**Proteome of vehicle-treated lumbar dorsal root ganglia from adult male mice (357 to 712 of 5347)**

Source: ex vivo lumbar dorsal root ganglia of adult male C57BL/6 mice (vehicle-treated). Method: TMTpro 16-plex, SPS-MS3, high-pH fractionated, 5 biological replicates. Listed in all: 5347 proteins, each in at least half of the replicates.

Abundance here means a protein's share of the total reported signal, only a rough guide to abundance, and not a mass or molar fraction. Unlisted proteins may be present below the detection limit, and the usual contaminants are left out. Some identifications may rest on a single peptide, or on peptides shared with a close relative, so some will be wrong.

  Atp6v1c1  0.055%
  Cacna2d1  0.055%
  Eif2s1  0.054%
  Ddx1  0.054%
  Sacm1l  0.054%
  Strap  0.054%
  Cyfip1  0.054%
  Atp8a1  0.054%
  Cox5b  0.054%
  Hspa4l  0.054%
  Cltb  0.053%
  Lap3  0.053%
  Cap1  0.053%
  Plcb3  0.053%
  Vps35  0.053%
  Syne1  0.053%
  Rtn3  0.053%
  Etfb  0.052%
  Hars1  0.052%
  Septin11  0.052%
  Caprin1  0.052%
  Lta4h  0.052%
  Rps4x  0.052%
  Taldo1  0.051%
  Abca8b  0.051%
  L1cam  0.051%
  Fermt2  0.051%
  Tjp1  0.051%
  Serpinh1  0.051%
  Nedd4  0.051%
  Eif2s3x  0.051%
  Gars1  0.05%
  Mars1  0.05%
  Kpnb1  0.05%
  Arpc2  0.05%
  Chl1  0.05%
  Hnrnpu  0.05%
  Lgals1  0.05%
  Anpep  0.05%
  Nucb1  0.05%
  Blmh  0.05%
  Qars1  0.05%
  Hsd17b12  0.05%
  Rplp2  0.05%
  Nckap1  0.05%
  Ckmt1  0.05%
  Oxct1  0.05%
  Dmd  0.049%
  Clasp1  0.049%
  Srp68  0.049%
  Por  0.049%
  Arfgef2  0.049%
  Aldh9a1  0.049%
  Ctsb  0.049%
  Dync1li1  0.049%
  Dnaja2  0.049%
  Psmc1  0.049%
  Ndufa7  0.049%
  Letm1  0.049%
  Myl2  0.049%
  Dync1li2  0.049%
  Cds2  0.049%
  Lcp1  0.049%
  Pacsin1  0.049%
  Limch1  0.049%
  Dync1i2  0.049%
  Farsa  0.049%
  Actr1a  0.049%
  Cntn1  0.049%
  Ctnnb1  0.049%
  Rpsa  0.048%
  Usp7  0.048%
  Eef1b  0.048%
  Ckmt2  0.048%
  Rpl7  0.048%
  Csde1  0.048%
  Pcyox1  0.048%
  Gsn  0.048%
  Eci1  0.048%
  Ak3  0.048%
  Eif4g3  0.047%
  Dock11  0.047%
  Dnm1l  0.047%
  Stat3  0.047%
  Rpl7a  0.047%
  Cul4b  0.047%
  Mlec  0.047%
  Tnni2  0.047%
  Tfrc  0.047%
  Psmc2  0.047%
  Trap1  0.047%
  Niban2  0.047%
  Golga2  0.047%
  Gna13  0.047%
  Ndufa13  0.047%
  Actr3  0.046%
  Eml1  0.046%
  Ssb  0.046%
  Vapb  0.046%
  Kif5c  0.046%
  Pccb  0.046%
  Rtcb  0.046%
  Chd4  0.046%
  Atl3  0.046%
  Aak1  0.046%
  Abat  0.046%
  Ppib  0.046%
  Bcam  0.046%
  Aldh1a1  0.046%
  Hook3  0.046%
  Arhgdia  0.046%
  Ddb1  0.046%
  Golga3  0.046%
  Pcbp3  0.046%
  Got1  0.046%
  Etfa  0.046%
  Ddost  0.045%
  Tmx3  0.045%
  Add3  0.045%
  Pgd  0.045%
  Rala  0.045%
  Ehd4  0.045%
  Bin1  0.045%
  Alcam  0.045%
  Ncdn  0.045%
  Crat  0.045%
  Rab11b  0.045%
  Mthfd1l  0.045%
  Gnaq  0.045%
  Rps25  0.045%
  Rps6  0.045%
  Ilf3  0.045%
  Pa2g4  0.045%
  Hpcal1  0.045%
  Sf3a1  0.045%
  Eif4a2  0.045%
  Serpinb6  0.044%
  Slc3a2  0.044%
  Nceh1  0.044%
  Ndufa10  0.044%
  Slc4a1  0.044%
  Stt3a  0.044%
  Park7  0.044%
  Dmxl2  0.044%
  Ola1  0.044%
  Ugp2  0.044%
  Ppp2r1a  0.044%
  Rps16  0.044%
  Lamb2  0.044%
  Dnm3  0.044%
  Arcn1  0.044%
  Aldh3a2  0.044%
  Echs1  0.044%
  Adam10  0.044%
  Ndufs2  0.044%
  Mrc1  0.044%
  Tomm70  0.044%
  Ap3b2  0.043%
  Uba2  0.043%
  Copb2  0.043%
  Afg3l2  0.043%
  Pura  0.043%
  Arf3  0.043%
  Acadm  0.043%
  Dock9  0.043%
  Sbds  0.043%
  Ap3d1  0.043%
  Sae1  0.043%
  Smc3  0.043%
  Prep  0.043%
  Myo1b  0.043%
  Atp5po  0.043%
  Prune2  0.043%
  Nf1  0.043%
  Ppa2  0.043%
  Ap2a2  0.043%
  Rps12  0.043%
  Sirt2  0.042%
  Eps15l1  0.042%
  Eif4g2  0.042%
  Pafah1b1  0.042%
  Mtdh  0.042%
  Ndufa9  0.042%
  Slc25a5  0.042%
  Acot9  0.042%
  Bgn  0.042%
  Rab3a  0.042%
  Sf3b1  0.042%
  Kars1  0.042%
  Etf1  0.042%
  Pcca  0.042%
  Sorbs1  0.042%
  Prelp  0.042%
  Pdcd6ip  0.041%
  Itga7  0.041%
  Eif3e  0.041%
  Rpl18a  0.041%
  Myl1  0.041%
  Cend1  0.041%
  Pgm1  0.041%
  Cadm3  0.041%
  Rer1  0.041%
  Fxr1  0.041%
  Smarcc2  0.041%
  Me2  0.041%
  Cavin2  0.041%
  Tars1  0.041%
  Psmd11  0.041%
  Larp1  0.041%
  Me1  0.041%
  Rabep1  0.041%
  Mtcl3  0.041%
  Lonp1  0.04%
  Zmpste24  0.04%
  Atp6v1h  0.04%
  Cox4i1  0.04%
  Hnrnpab  0.04%
  Usp14  0.04%
  Lnpep  0.04%
  Pdia6  0.04%
  Clasp2  0.04%
  Prrc2c  0.04%
  Srp54  0.04%
  Asah1  0.04%
  Naa15  0.04%
  Upf1  0.04%
  Usp5  0.04%
  Eef1a2  0.04%
  Set  0.04%
  Cox7c  0.04%
  Pzp  0.039%
  Cnn3  0.039%
  Cyb5a  0.039%
  Sorl1  0.039%
  Dynll1  0.039%
  Aifm1  0.039%
  Rnh1  0.039%
  Aars1  0.039%
  Hibch  0.039%
  Thrap3  0.039%
  Ddx17  0.039%
  RTRAF  0.039%
  Erp29  0.039%
  Atl1  0.039%
  Flot1  0.039%
  Gripap1  0.039%
  Mthfd1  0.039%
  Psma7  0.038%
  Add1  0.038%
  Marcks  0.038%
  Bpnt1  0.038%
  Abhd12  0.038%
  Hnrnpm  0.038%
  Stt3b  0.038%
  Rpl9  0.038%
  Psip1  0.038%
  Dysf  0.038%
  Mug1  0.038%
  Fhl1  0.038%
  Rdx  0.038%
  Sec23a  0.038%
  Gnao1  0.038%
  Rpl35a  0.038%
  Rab35  0.038%
  Capn5  0.038%
  Ephx1  0.038%
  Aldoc  0.037%
  Sec31a  0.037%
  Ltf  0.037%
  Hp1bp3  0.037%
  G3bp2  0.037%
  Wdr1  0.037%
  Mag  0.037%
  Aoc3  0.037%
  Akr1b1  0.037%
  Psmd6  0.037%
  Eif3h  0.037%
  Vat1  0.037%
  Uqcrc1  0.037%
  Psma6  0.037%
  Myo1d  0.037%
  Bsg  0.037%
  Basp1  0.037%
  Prrc2a  0.037%
  Cd81  0.037%
  Palm  0.037%
  Prepl  0.037%
  Psmc3  0.037%
  Rpl13  0.036%
  Esyt1  0.036%
  Npm1  0.036%
  Rpl23a  0.036%
  Atp2b1  0.036%
  Cpt1a  0.036%
  Entpd2  0.036%
  Vsnl1  0.036%
  Hsd17b11  0.036%
  St13  0.036%
  Apoe  0.036%
  Amph  0.036%
  Pfn1  0.036%
  Pak2  0.036%
  Serpina1d  0.036%
  Rpl14  0.036%
  Sec22b  0.036%
  Erlin2  0.035%
  Ppa1  0.035%
  Ppp3ca  0.035%
  Hnrnph2  0.035%
  Ecpas  0.035%
  Rpl31  0.035%
  Prkar2b  0.035%
  Tagln  0.035%
  Septin2  0.035%
  Erp44  0.035%
  Hspe1  0.035%
  Rpl36a  0.035%
  Tagln3  0.035%
  Decr1  0.035%
  Tpm3  0.035%
  Dock1  0.035%
  C3  0.035%
  Rpl17  0.035%
  Dag1  0.035%
  Ap2m1  0.035%
  Cab39  0.035%
  Phb1  0.035%
  Sfpq  0.035%
  Eps15  0.035%
  Ndufa4  0.035%
  Hmgcs1  0.035%
  Apmap  0.035%
  Preb  0.034%
  Sacs  0.034%
  Kif5a  0.034%
  Eif3j2  0.034%
  Rps20  0.034%
  Dnajb4  0.034%
  Ndufv2  0.034%
  Ube2o  0.034%
  Rpl19  0.034%
  Rab14  0.034%
  P4ha1  0.034%
  Dnajc3  0.034%
  Txlna  0.034%
  Nsfl1c  0.034%
  Sdhb  0.034%
  Rpl23  0.034%
  Chchd3  0.034%
  Stx1b  0.033%
  Gsk3b  0.033%
  Acsl1  0.033%
  Ndufs3  0.033%
  Nploc4  0.033%
  Tsg101  0.033%
  Ahcy  0.033%